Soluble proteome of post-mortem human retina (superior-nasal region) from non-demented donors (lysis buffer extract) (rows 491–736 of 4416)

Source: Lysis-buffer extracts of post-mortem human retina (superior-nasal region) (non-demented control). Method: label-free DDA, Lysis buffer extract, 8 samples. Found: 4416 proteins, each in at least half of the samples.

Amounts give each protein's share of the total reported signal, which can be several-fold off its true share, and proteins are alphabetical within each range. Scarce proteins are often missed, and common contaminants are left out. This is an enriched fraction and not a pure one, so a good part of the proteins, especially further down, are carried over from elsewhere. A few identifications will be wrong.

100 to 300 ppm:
Gene	Name
ACAA2	3-ketoacyl-CoA thiolase, mitochondrial
ACADS	Short-chain specific acyl-CoA dehydrogenase, mitochondrial
ACADVL	Very long-chain specific acyl-CoA dehydrogenase, mitochondrial
ACIN1	Apoptotic chromatin condensation inducer in the nucleus
ACOT7	Cytosolic acyl coenzyme A thioester hydrolase
ACY1	Aminoacylase-1
ACYP2	Acylphosphatase-2
ADD1	Alpha-adducin
ADO	2-aminoethanethiol dioxygenase
ADSS2	Adenylosuccinate synthetase isozyme 2
AHCYL1	S-adenosylhomocysteine hydrolase-like protein 1
AKR1C3	Aldo-keto reductase family 1 member C3
ALAD	Delta-aminolevulinic acid dehydratase
ANXA1	Annexin A1
ANXA2	Annexin A2
APLP2	Amyloid beta precursor like protein 2
APOA4	Apolipoprotein A-IV
ARL6IP5	PRA1 family protein 3
ARMT1	Damage-control phosphatase ARMT1
ARR3	Arrestin-C
ASAH1	Acid ceramidase
ASS1	Argininosuccinate synthase
ATP1B1	Sodium/potassium-transporting ATPase subunit beta-1
ATP5IF1	ATPase inhibitor, mitochondrial
ATP5PF	ATP synthase peripheral stalk subunit F6, mitochondrial
ATP5PO	ATP synthase peripheral stalk subunit OSCP, mitochondrial
BCAT1	Branched-chain-amino-acid aminotransferase, cytosolic
BCL2L13	Bcl-2-like protein 13
BCS1L	Mitochondrial chaperone BCS1
BSG	Basigin
C11orf54	Ester hydrolase C11orf54
CAPZB	F-actin-capping protein subunit beta
CAT	Catalase
CBX1	Chromobox protein homolog 1
CCT2	T-complex protein 1 subunit beta
CCT3	T-complex protein 1 subunit gamma
CCT4	T-complex protein 1 subunit delta
CCT6A	T-complex protein 1 subunit zeta
CDC42	Cell division control protein 42 homolog
CDC42EP4	Cdc42 effector protein 4
CES1	Liver carboxylesterase 1
CFB	Complement factor B
CHL1	Neural cell adhesion molecule L1-like protein
CHMP5	Charged multivesicular body protein 5
CLEC3B	Tetranectin
CLIC1	Chloride intracellular channel protein 1
CNTFR	Ciliary neurotrophic factor receptor subunit alpha
COX17	Cytochrome c oxidase copper chaperone
COX5A	Cytochrome c oxidase subunit 5A, mitochondrial
COX6B1	Cytochrome c oxidase subunit 6B1
CPT2	Carnitine O-palmitoyltransferase 2, mitochondrial
CRK	Adapter molecule crk
CRKL	Crk-like protein
CRYGS	Gamma-crystallin S
CTNNA1	Catenin alpha-1
DBNL	Drebrin-like protein
DDT	D-dopachrome decarboxylase
DDX39B	Spliceosome RNA helicase DDX39B
DHX15	ATP-dependent RNA helicase DHX15
DNAJC8	DnaJ homolog subfamily C member 8
DPP6	A-type potassium channel modulatory protein DPP6
DYNLL2	Dynein light chain 2, cytoplasmic
EEF1B2	Elongation factor 1-beta
EIF4B	Eukaryotic translation initiation factor 4B
EIF5A	Eukaryotic translation initiation factor 5A-1
ELAVL1	ELAV-like protein 1
EML2	Echinoderm microtubule-associated protein-like 2
ENO3	Beta-enolase
ENOPH1	Enolase-phosphatase E1
EPB41L1	Band 4.1-like protein 1
ERAP1	Endoplasmic reticulum aminopeptidase 1
ERP29	Endoplasmic reticulum resident protein 29
ETFA	Electron transfer flavoprotein subunit alpha, mitochondrial
EWSR1	RNA-binding protein EWS
EZR	Ezrin
FABP5	Fatty acid-binding protein 5
FAM169A	Soluble lamin-associated protein of 75 kDa
FBXO2	F-box only protein 2
FDPS	Farnesyl pyrophosphate synthase
FGA	Fibrinogen alpha chain
FGG	Fibrinogen gamma chain
FN3KRP	Ketosamine-3-kinase
FUNDC2	FUN14 domain-containing protein 2
FUS	RNA-binding protein FUS
GAA	Lysosomal alpha-glucosidase
GAP43	Neuromodulin
GMPR2	GMP reductase 2
GNB3	Guanine nucleotide-binding protein G(I)/G(S)/G(T) subunit beta-3
GNB5	Guanine nucleotide-binding protein subunit beta-5
GNPDA1	Glucosamine-6-phosphate deaminase 1
GPM6A	Neuronal membrane glycoprotein M6-a
GRB2	Growth factor receptor-bound protein 2
H6PD	GDH/6PGL endoplasmic bifunctional protein
HADHA	Trifunctional enzyme subunit alpha, mitochondrial
HDHD2	Haloacid dehalogenase-like hydrolase domain-containing protein 2
HEBP2	Heme-binding protein 2
HGS	Hepatocyte growth factor-regulated tyrosine kinase substrate
HNRNPDL	Heterogeneous nuclear ribonucleoprotein D-like
HNRNPF	Heterogeneous nuclear ribonucleoprotein F
HNRNPH1	Heterogeneous nuclear ribonucleoprotein H
HNRNPH3	Heterogeneous nuclear ribonucleoprotein H3
HNRNPUL2	Heterogeneous nuclear ribonucleoprotein U-like protein 2
HSPA2	Heat shock-related 70 kDa protein 2
HSPA4L	Heat shock 70 kDa protein 4L
HYOU1	Hypoxia up-regulated protein 1
IARS2	Isoleucine--tRNA ligase, mitochondrial
IDH2	Isocitrate dehydrogenase [NADP], mitochondrial
IDH3A	Isocitrate dehydrogenase [NAD] subunit alpha, mitochondrial
IGHG2	Immunoglobulin heavy constant gamma 2
ILF3	Interleukin enhancer-binding factor 3
ILVBL	2-hydroxyacyl-CoA lyase 2
IMPA1	Inositol monophosphatase 1
ITSN1	Intersectin-1
IVD	Isovaleryl-CoA dehydrogenase, mitochondrial
KIAA1217	Sickle tail protein homolog
KRT8	Keratin, type II cytoskeletal 8
LANCL1	Glutathione S-transferase LANCL1
LHPP	Phospholysine phosphohistidine inorganic pyrophosphate phosphatase
MAOA	Amine oxidase [flavin-containing] A
MAPK1	Mitogen-activated protein kinase 1
MAPK3	Mitogen-activated protein kinase 3
MAT2B	Methionine adenosyltransferase 2 subunit beta
MCCC2	Methylcrotonoyl-CoA carboxylase beta chain, mitochondrial
MCRIP1	Mapk-regulated corepressor-interacting protein 1
MECP2	Methyl-CpG-binding protein 2
MGARP	Protein MGARP
MOGS	Mannosyl-oligosaccharide glucosidase
MPI	Mannose-6-phosphate isomerase
MTPN	Myotrophin
MYH9	Myosin-9
MYL6	Myosin light polypeptide 6
NAP1L4	Nucleosome assembly protein 1-like 4
NCBP1	Nuclear cap-binding protein subunit 1
NDRG2	Protein NDRG2
NDUFB4	NADH dehydrogenase [ubiquinone] 1 beta subcomplex subunit 4
NDUFS1	NADH-ubiquinone oxidoreductase 75 kDa subunit, mitochondrial
NDUFV1	NADH dehydrogenase [ubiquinone] flavoprotein 1, mitochondrial
NIF3L1	NIF3-like protein 1
NNT	NAD(P) transhydrogenase, mitochondrial
NPEPL1	Probable aminopeptidase NPEPL1
NQO2	Ribosyldihydronicotinamide dehydrogenase [quinone]
NRCAM	Neuronal cell adhesion molecule
NT5C	5'(3')-deoxyribonucleotidase, cytosolic type
NUCB2	Nucleobindin-2
NUTF2	Nuclear transport factor 2
OAT	Ornithine aminotransferase, mitochondrial
OLFM1	Noelin
ORM2	Alpha-1-acid glycoprotein 2
PALM	Paralemmin-1
PCCA	Propionyl-CoA carboxylase alpha chain, mitochondrial
PCCB	Propionyl-CoA carboxylase beta chain, mitochondrial
PCNP	PEST proteolytic signal-containing nuclear protein
PDCD5	Programmed cell death protein 5
PDIA4	Protein disulfide-isomerase A4
PDLIM5	PDZ and LIM domain protein 5
PDPR	Pyruvate dehydrogenase phosphatase regulatory subunit, mitochondrial
PFAS	Phosphoribosylformylglycinamidine synthase
PFKL	ATP-dependent 6-phosphofructokinase, liver type
PGAM2	Phosphoglycerate mutase 2
PGP	Glycerol-3-phosphate phosphatase
PGRMC1	Membrane-associated progesterone receptor component 1
PHGDH	D-3-phosphoglycerate dehydrogenase
PLIN3	Perilipin-3
PM20D2	Xaa-Arg dipeptidase
PNPO	Pyridoxine-5'-phosphate oxidase
PPIL1	Peptidyl-prolyl cis-trans isomerase-like 1
PPP1R7	Protein phosphatase 1 regulatory subunit 7
PPP2R1A	Serine/threonine-protein phosphatase 2A 65 kDa regulatory subunit A alpha isoform
PRPSAP2	Phosphoribosyl pyrophosphate synthase-associated protein 2
PSMA3	Proteasome subunit alpha type-3
PSMA5	Proteasome subunit alpha type-5
PSMB2	Proteasome subunit beta type-2
PSMB3	Proteasome subunit beta type-3
PSMB4	Proteasome subunit beta type-4
PSMB6	Proteasome subunit beta type-6
PSMB7	Proteasome subunit beta type-7
PSME1	Proteasome activator complex subunit 1
PSPC1	Paraspeckle component 1
PTER	N-acetyltaurine hydrolase
PTGDS	Prostaglandin-H2 D-isomerase
PTK7	Inactive tyrosine-protein kinase 7
PURA	Transcriptional activator protein Pur-alpha
QNG1	Queuosine 5'-phosphate N-glycosylase/hydrolase
RAB11B	Ras-related protein Rab-11B
RABEP1	Rab GTPase-binding effector protein 1
RABL3	Rab-like protein 3
RAC1	Ras-related C3 botulinum toxin substrate 1
RALY	RNA-binding protein Raly
RBMX	RNA-binding motif protein, X chromosome
RCN1	Reticulocalbin-1
RDX	Radixin
RGN	Regucalcin
RNH1	Ribonuclease inhibitor
RNPEP	Aminopeptidase B
RPL10A	Large ribosomal subunit protein uL1
RPL12	Large ribosomal subunit protein uL11
RPL3	Large ribosomal subunit protein uL3
RPL5	Large ribosomal subunit protein uL18
RPS3	Small ribosomal subunit protein uS3
RTCB	RNA-splicing ligase RtcB homolog
RTN1	Reticulon-1
RTN3	Reticulon-3
RTRAF	RNA transcription, translation and transport factor protein
S100B	Protein S100-B
SAMM50	Sorting and assembly machinery component 50 homolog
SCG2	Secretogranin-2
SCLY	Selenocysteine lyase
SEPTIN7	Septin-7
SERPINB1	Leukocyte elastase inhibitor
SERPINC1	Antithrombin-III
SGTA	Small glutamine-rich tetratricopeptide repeat-containing protein alpha
SH3BGRL	Adapter SH3BGRL
SHMT1	Serine hydroxymethyltransferase, cytosolic
SHMT2	Serine hydroxymethyltransferase, mitochondrial
SKIC8	Superkiller complex protein 8
SLC25A12	Electrogenic aspartate/glutamate antiporter SLC25A12, mitochondrial
SLC2A1	Solute carrier family 2, facilitated glucose transporter member 1
SNF8	Vacuolar-sorting protein SNF8
SORBS1	Sorbin and SH3 domain-containing protein 1
SPHKAP	A-kinase anchor protein SPHKAP
SRI	Sorcin
STX1B	Syntaxin-1B
SUCLG1	Succinate--CoA ligase [ADP/GDP-forming] subunit alpha, mitochondrial
SYNCRIP	Heterogeneous nuclear ribonucleoprotein Q
SYNJ1	Synaptojanin-1
TBCB	Tubulin-folding cofactor B
TCEAL6	Transcription elongation factor A protein-like 6
TCP1	T-complex protein 1 subunit alpha
TFG	Protein TFG
TFRC	Transferrin receptor protein 1
TPM1	Tropomyosin alpha-1 chain
TPPP	Tubulin polymerization-promoting protein
TTR	Transthyretin
TUBB	Tubulin beta chain
TXN	Thioredoxin
TXNL1	Thioredoxin-like protein 1
UBA3	NEDD8-activating enzyme E1 catalytic subunit
UBE2N	Ubiquitin-conjugating enzyme E2 N
UQCRC1	Cytochrome b-c1 complex subunit 1, mitochondrial
UQCRC2	Cytochrome b-c1 complex subunit 2, mitochondrial
UQCRFS1	Cytochrome b-c1 complex subunit Rieske, mitochondrial
VAT1L	Synaptic vesicle membrane protein VAT-1 homolog-like
VCL	Vinculin
VPS29	Vacuolar protein sorting-associated protein 29
WDR5	WD repeat-containing protein 5
YWHAH	14-3-3 protein eta